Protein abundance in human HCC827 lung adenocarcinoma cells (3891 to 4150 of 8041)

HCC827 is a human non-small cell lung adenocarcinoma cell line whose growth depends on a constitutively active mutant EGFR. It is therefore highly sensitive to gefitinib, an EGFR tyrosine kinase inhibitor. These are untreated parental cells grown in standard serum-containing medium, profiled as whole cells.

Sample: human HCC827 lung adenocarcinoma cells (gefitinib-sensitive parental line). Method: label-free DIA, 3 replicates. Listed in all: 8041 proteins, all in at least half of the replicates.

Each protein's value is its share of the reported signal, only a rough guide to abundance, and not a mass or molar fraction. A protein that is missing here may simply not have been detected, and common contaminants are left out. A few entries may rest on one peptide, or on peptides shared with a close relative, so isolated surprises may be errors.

GALM (Galactose mutarotase): 36 ppm; TSPAN14 (Tetraspanin-14): 36 ppm; PLBD1 (Phospholipase B-like 1): 36 ppm; NPLOC4 (Nuclear protein localization protein 4 homolog): 36 ppm; DMAP1 (DNA methyltransferase 1-associated protein 1): 36 ppm; CASP10 (Caspase-10): 36 ppm; MRPL11 (Large ribosomal subunit protein uL11m): 36 ppm; SYNE1 (Nesprin-1): 36 ppm; HDAC7 (Histone deacetylase 7): 36 ppm; CD46 (Membrane cofactor protein): 36 ppm; AAAS (Aladin): 36 ppm; YPEL5 (Protein yippee-like 5): 36 ppm; RIPK2 (Receptor-interacting serine/threonine-protein kinase 2): 36 ppm; YIF1A (Protein YIF1A): 36 ppm; ETS1 (Protein C-ets-1): 36 ppm; GET3 (ATPase GET3): 36 ppm; SYNJ2 (Synaptojanin-2): 36 ppm; IFI35 (Interferon-induced 35 kDa protein): 36 ppm; NOL10 (Nucleolar protein 10): 36 ppm; ATXN3 (Ataxin-3): 36 ppm; FLCN (Folliculin): 36 ppm; RRP9 (U3 small nucleolar RNA-interacting protein 2): 36 ppm; CDK7 (Cyclin-dependent kinase 7): 36 ppm; SERPINB5 (Serpin B5): 36 ppm; WDR33 (pre-mRNA 3' end processing protein WDR33): 36 ppm; UTP11 (Probable U3 small nucleolar RNA-associated protein 11): 36 ppm; KANK2 (KN motif and ankyrin repeat domain-containing protein 2): 36 ppm; MEN1 (Menin): 36 ppm.
ANXA8L1 (Annexin A8-like protein 1): 36 ppm, detected in 2 of 3; GRK2 (Beta-adrenergic receptor kinase 1): 36 ppm; ZNF48 (Zinc finger protein 48): 36 ppm; COG4 (Conserved oligomeric Golgi complex subunit 4): 36 ppm; BAG3 (BAG family molecular chaperone regulator 3): 36 ppm; LTV1 (Protein LTV1 homolog): 36 ppm; PTRH1 (Peptidyl-tRNA hydrolase): 36 ppm; MLH1 (DNA mismatch repair protein Mlh1): 36 ppm; CTSZ (Cathepsin Z): 36 ppm; PKMYT1 (Membrane-associated tyrosine- and threonine-specific cdc2-inhibitory kinase): 36 ppm; NMNAT1 (Nicotinamide/nicotinic acid mononucleotide adenylyltransferase 1): 36 ppm; EPB41 (Protein 4.1): 36 ppm; ARFGAP2 (ADP-ribosylation factor GTPase-activating protein 2): 36 ppm; AP5B1 (AP-5 complex subunit beta-1): 36 ppm; KNOP1 (Lysine-rich nucleolar protein 1): 36 ppm; HDGFL2 (Hepatoma-derived growth factor-related protein 2): 36 ppm; FUCA1 (Tissue alpha-L-fucosidase): 36 ppm; NUDT2 (Bis(5'-nucleosyl)-tetraphosphatase [asymmetrical]): 36 ppm; INTS8 (Integrator complex subunit 8): 36 ppm; DDX56 (Probable ATP-dependent RNA helicase DDX56): 36 ppm; RAI14 (Ankycorbin): 36 ppm; SLC35B1 (Solute carrier family 35 member B1): 36 ppm; YRDC (Threonylcarbamoyl-AMP synthase): 36 ppm; CAPN1 (Calpain-1 catalytic subunit): 35 ppm; NUDCD2 (NudC domain-containing protein 2): 35 ppm; TDRKH (Tudor and KH domain-containing protein): 35 ppm; MGRN1 (E3 ubiquitin-protein ligase MGRN1): 35 ppm; GLA (Alpha-galactosidase A): 35 ppm.
PRKAA2 (5'-AMP-activated protein kinase catalytic subunit alpha-2): 35 ppm; ZNF691 (Zinc finger protein 691): 35 ppm; SNX27 (Sorting nexin-27): 35 ppm; LRRC42 (Leucine-rich repeat-containing protein 42): 35 ppm; GALNT3 (Polypeptide N-acetylgalactosaminyltransferase 3): 35 ppm; HTRA2 (Serine protease HTRA2, mitochondrial): 35 ppm; ZYX (Zyxin): 35 ppm; CENPC (Centromere protein C): 35 ppm; ARHGEF28 (Rho guanine nucleotide exchange factor 28): 35 ppm; AUP1 (Lipid droplet-regulating VLDL assembly factor AUP1): 35 ppm; NHERF2 (Na(+)/H(+) exchange regulatory cofactor NHE-RF2): 35 ppm; ILVBL (2-hydroxyacyl-CoA lyase 2): 35 ppm; DBR1 (Lariat debranching enzyme): 35 ppm; EDIL3 (EGF-like repeat and discoidin I-like domain-containing protein 3): 35 ppm; CHMP5 (Charged multivesicular body protein 5): 35 ppm; MAMLD1 (Mastermind-like domain-containing protein 1): 35 ppm, detected in 2 of 3; RBX1 (E3 ubiquitin-protein ligase RBX1): 35 ppm; UBE2A (Ubiquitin-conjugating enzyme E2 A): 35 ppm; IK (Protein Red): 35 ppm; SPG11 (Spatacsin): 35 ppm; SLC39A7 (Zinc transporter SLC39A7): 35 ppm; PPOX (Protoporphyrinogen oxidase): 35 ppm; DNLZ (DNL-type zinc finger protein): 35 ppm; MTUS1 (Microtubule-associated tumor suppressor 1): 35 ppm; COG3 (Conserved oligomeric Golgi complex subunit 3): 35 ppm; SUV39H1 (Histone-lysine N-methyltransferase SUV39H1): 35 ppm; BCAT2 (Branched-chain-amino-acid aminotransferase, mitochondrial): 35 ppm; TARBP2 (RISC-loading complex subunit TARBP2): 35 ppm.
CKS1B (Cyclin-dependent kinases regulatory subunit 1): 35 ppm; PDZD11 (PDZ domain-containing protein 11): 35 ppm; APOL3 (Apolipoprotein L3): 35 ppm; ARFRP1 (ADP-ribosylation factor-related protein 1): 35 ppm; SIN3A (Paired amphipathic helix protein Sin3a): 35 ppm; YES1 (Tyrosine-protein kinase Yes): 35 ppm; MED31 (Mediator of RNA polymerase II transcription subunit 31): 35 ppm; MAP2K4 (Dual specificity mitogen-activated protein kinase kinase 4): 35 ppm; MFN2 (Mitofusin-2): 35 ppm; PHF14 (PHD finger protein 14): 35 ppm; RINT1 (RAD50-interacting protein 1): 35 ppm; CUSTOS (Protein CUSTOS): 35 ppm; FLOT1 (Flotillin-1): 35 ppm; CYP1A1 (Cytochrome P450 1A1): 35 ppm; NOC2L (Nucleolar complex protein 2 homolog): 35 ppm; GSTT1 (Glutathione S-transferase theta-1): 35 ppm; NUDT4 (Diphosphoinositol polyphosphate phosphohydrolase 2): 35 ppm; HECTD4 (Probable E3 ubiquitin-protein ligase HECTD4): 35 ppm; HPS4 (BLOC-3 complex member HPS4): 35 ppm; CLPTM1 (Putative lipid scramblase CLPTM1): 35 ppm; MTCL2 (Microtubule cross-linking factor 2): 35 ppm; CTCF (Transcriptional repressor CTCF): 35 ppm; SRFBP1 (Serum response factor-binding protein 1): 35 ppm; ZFP36L1 (mRNA decay activator protein ZFP36L1): 35 ppm; ABRAXAS2 (BRISC complex subunit Abraxas 2): 35 ppm; ORC1 (Origin recognition complex subunit 1): 35 ppm; ANKRD13A (Ankyrin repeat domain-containing protein 13A): 35 ppm; CCDC6 (Coiled-coil domain-containing protein 6): 34 ppm.
CTSL (Procathepsin L): 34 ppm; ITFG1 (T-cell immunomodulatory protein): 34 ppm; ITGA5 (Integrin alpha-5): 34 ppm; NAA35 (N-alpha-acetyltransferase 35, NatC auxiliary subunit): 34 ppm; SETD3 (Actin-histidine N-methyltransferase): 34 ppm; CKMT1A (Creatine kinase U-type, mitochondrial): 34 ppm; FAR1 (Fatty acyl-CoA reductase 1): 34 ppm; AARS2 (Alanine--tRNA ligase, mitochondrial): 34 ppm; DRG2 (Developmentally-regulated GTP-binding protein 2): 34 ppm; KAT7 (Histone acetyltransferase KAT7): 34 ppm; WDR55 (WD repeat-containing protein 55): 34 ppm; ITPR2 (Inositol 1,4,5-trisphosphate-gated calcium channel ITPR2): 34 ppm; PIK3CA (Phosphatidylinositol 4,5-bisphosphate 3-kinase catalytic subunit alpha isoform): 34 ppm; KDM5C (Lysine-specific demethylase 5C): 34 ppm; ARHGAP35 (Rho GTPase-activating protein 35): 34 ppm; SLC30A6 (Zinc transporter 6): 34 ppm; ATRIP (ATR-interacting protein): 34 ppm; GATC (Glutamyl-tRNA(Gln) amidotransferase subunit C, mitochondrial): 34 ppm; PICK1 (PRKCA-binding protein): 34 ppm; SPRYD4 (SPRY domain-containing protein 4): 34 ppm; RECQL4 (ATP-dependent DNA helicase Q4): 34 ppm; HPSE (Heparanase): 34 ppm; TRMT2A (tRNA (uracil-5-)-methyltransferase homolog A): 34 ppm; ARFIP2 (Arfaptin-2): 34 ppm; KDM4B (Lysine-specific demethylase 4B): 34 ppm; FANCG (Fanconi anemia group G protein): 34 ppm; WBP2 (WW domain-binding protein 2): 34 ppm; QTRT2 (Queuine tRNA-ribosyltransferase accessory subunit 2): 34 ppm.
RHPN2 (Rhophilin-2): 34 ppm; SYNRG (Synergin gamma): 34 ppm; GOPC (Golgi-associated PDZ and coiled-coil motif-containing protein): 34 ppm; CAPN7 (Calpain-7): 34 ppm; TTC5 (Tetratricopeptide repeat protein 5): 34 ppm; NFIC (Nuclear factor 1 C-type): 34 ppm; TIGAR (Fructose-2,6-bisphosphatase TIGAR): 34 ppm; SELENOF (Selenoprotein F): 34 ppm; USP20 (Ubiquitin carboxyl-terminal hydrolase 20): 34 ppm, detected in 2 of 3; TMT1B (Thiol S-methyltransferase TMT1B): 34 ppm; DCXR (L-xylulose reductase): 34 ppm; SYMPK (Symplekin): 34 ppm; NVL (Nuclear valosin-containing protein-like): 34 ppm; H6PD (GDH/6PGL endoplasmic bifunctional protein): 34 ppm; TPRKB (EKC/KEOPS complex subunit TPRKB): 34 ppm; TUT7 (Terminal uridylyltransferase 7): 34 ppm; ELP3 (Elongator complex protein 3): 34 ppm; NTPCR (Cancer-related nucleoside-triphosphatase): 34 ppm; CT83 (Kita-kyushu lung cancer antigen 1): 34 ppm; TUFT1 (Tuftelin): 34 ppm, detected in 2 of 3; GRWD1 (Glutamate-rich WD repeat-containing protein 1): 34 ppm; WDR41 (WD repeat-containing protein 41): 34 ppm; PDPR (Pyruvate dehydrogenase phosphatase regulatory subunit, mitochondrial): 34 ppm; WASHC2A (WASH complex subunit 2A): 34 ppm; TSG101 (Tumor susceptibility gene 101 protein): 34 ppm; TANGO6 (Transport and Golgi organization protein 6 homolog): 34 ppm; IDE (Insulin-degrading enzyme): 34 ppm; GMDS (GDP-mannose 4,6 dehydratase): 34 ppm.
LNPK (Endoplasmic reticulum junction formation protein lunapark): 34 ppm; RPRD2 (Regulation of nuclear pre-mRNA domain-containing protein 2): 34 ppm; AVEN (Cell death regulator Aven): 34 ppm; PIK3R4 (Phosphoinositide 3-kinase regulatory subunit 4): 34 ppm; GPR107 (Protein GPR107): 34 ppm; ZC2HC1A (Zinc finger C2HC domain-containing protein 1A): 34 ppm; KLC4 (Kinesin light chain 4): 34 ppm; HNMT (Histamine N-methyltransferase): 34 ppm; PTGFRN (Prostaglandin F2 receptor negative regulator): 34 ppm; MPP1 (55 kDa erythrocyte membrane protein): 34 ppm; GBP2 (Guanylate-binding protein 2): 34 ppm; HLA-H (Putative HLA class I histocompatibility antigen, alpha chain H): 34 ppm; NOP53 (Ribosome biogenesis protein NOP53): 33 ppm; CSTF2 (Cleavage stimulation factor subunit 2): 33 ppm; RAB11FIP5 (Rab11 family-interacting protein 5): 33 ppm; MAZ (Myc-associated zinc finger protein): 33 ppm; BCL10 (B-cell lymphoma/leukemia 10): 33 ppm; WIPI2 (WD repeat domain phosphoinositide-interacting protein 2): 33 ppm; PTDSS1 (Phosphatidylserine synthase 1): 33 ppm; MAIP1 (m-AAA protease-interacting protein 1, mitochondrial): 33 ppm; TUBD1 (Tubulin delta chain): 33 ppm, detected in 2 of 3; SURF6 (Surfeit locus protein 6): 33 ppm; RAD17 (Cell cycle checkpoint protein RAD17): 33 ppm; PAXX (Protein PAXX): 33 ppm; MCU (Calcium uniporter protein, mitochondrial): 33 ppm; KNTC1 (Kinetochore-associated protein 1): 33 ppm; MBD2 (Methyl-CpG-binding domain protein 2): 33 ppm; CREG1 (Protein CREG1): 33 ppm.
COMMD10 (COMM domain-containing protein 10): 33 ppm; TRAFD1 (TRAF-type zinc finger domain-containing protein 1): 33 ppm; ABCB8 (Mitochondrial potassium channel ATP-binding subunit): 33 ppm; PDCD4 (Programmed cell death protein 4): 33 ppm; STBD1 (Starch-binding domain-containing protein 1): 33 ppm; NEU1 (Sialidase-1): 33 ppm; MBNL2 (Muscleblind-like protein 2): 33 ppm; MAP2K3 (Dual specificity mitogen-activated protein kinase kinase 3): 33 ppm; MARCKSL1 (MARCKS-related protein): 33 ppm; BST2 (Bone marrow stromal antigen 2): 33 ppm; GABPA (GA-binding protein alpha chain): 33 ppm; PTGR1 (Prostaglandin reductase 1): 33 ppm; VAV2 (Guanine nucleotide exchange factor VAV2): 33 ppm; TRAPPC9 (Trafficking protein particle complex subunit 9): 33 ppm; SCCPDH (Saccharopine dehydrogenase-like oxidoreductase): 33 ppm; TPM1 (Tropomyosin alpha-1 chain): 33 ppm; STK4 (Serine/threonine-protein kinase 4): 33 ppm; EPHA1 (Ephrin type-A receptor 1): 33 ppm, detected in 2 of 3; ATP5MJ (ATP synthase F(0) complex subunit j, mitochondrial): 33 ppm; CCNT2 (Cyclin-T2): 33 ppm; PCF11 (Pre-mRNA cleavage complex 2 protein Pcf11): 33 ppm; KIDINS220 (Kinase D-interacting substrate of 220 kDa): 33 ppm; RCL1 (RNA 3'-terminal phosphate cyclase-like protein): 33 ppm; UHRF1 (E3 ubiquitin-protein ligase UHRF1): 33 ppm; EMC7 (Endoplasmic reticulum membrane protein complex subunit 7): 33 ppm; RCOR1 (REST corepressor 1): 33 ppm; C1GALT1C1 (C1GALT1-specific chaperone 1): 33 ppm; PIGU (GPI-anchor transamidase component PIGU): 33 ppm.
MRI1 (Methylthioribose-1-phosphate isomerase): 33 ppm; UBQLN2 (Ubiquilin-2): 33 ppm; ANGEL2 (Protein angel homolog 2): 33 ppm; SH3PXD2B (SH3 and PX domain-containing protein 2B): 33 ppm; PRNP (Major prion protein): 33 ppm; RRAS (Ras-related protein R-Ras): 33 ppm; NDE1 (Nuclear distribution protein nudE homolog 1): 33 ppm; HDAC3 (Histone deacetylase 3): 33 ppm; PAK1 (Serine/threonine-protein kinase PAK 1): 33 ppm; FAM177A1 (Protein FAM177A1): 33 ppm; ACAP2 (Arf-GAP with coiled-coil, ANK repeat and PH domain-containing protein 2): 33 ppm; PPP6R1 (Serine/threonine-protein phosphatase 6 regulatory subunit 1): 33 ppm; UBQLN1 (Ubiquilin-1): 33 ppm; RWDD1 (RWD domain-containing protein 1): 33 ppm; TUBA1A (Tubulin alpha-1A chain): 33 ppm; TANC1 (Protein TANC1): 33 ppm; N4BP1 (NEDD4-binding protein 1): 33 ppm; TRIM24 (Transcription intermediary factor 1-alpha): 33 ppm; OXSR1 (Serine/threonine-protein kinase OSR1): 33 ppm; LTN1 (E3 ubiquitin-protein ligase listerin): 32 ppm; CYB5R1 (NADH-cytochrome b5 reductase 1): 32 ppm; SNX9 (Sorting nexin-9): 32 ppm; EIF4E2 (Eukaryotic translation initiation factor 4E type 2): 32 ppm; SEMA4B (Semaphorin-4B): 32 ppm; EIF4EBP1 (Eukaryotic translation initiation factor 4E-binding protein 1): 32 ppm; PTPN13 (Tyrosine-protein phosphatase non-receptor type 13): 32 ppm; SLC30A1 (Proton-coupled zinc antiporter SLC30A1): 32 ppm; POLR2F (DNA-directed RNA polymerases I, II, and III subunit RPABC2): 32 ppm.
LRP6 (Low-density lipoprotein receptor-related protein 6): 32 ppm; TUBGCP4 (Gamma-tubulin complex component 4): 32 ppm; CRYZL1 (Quinone oxidoreductase-like protein 1): 32 ppm; AP3M1 (AP-3 complex subunit mu-1): 32 ppm; RAB5B (Ras-related protein Rab-5B): 32 ppm; C11orf68 (UPF0696 protein C11orf68): 32 ppm; WDR59 (GATOR2 complex protein WDR59): 32 ppm; GGT7 (Glutathione hydrolase 7): 32 ppm.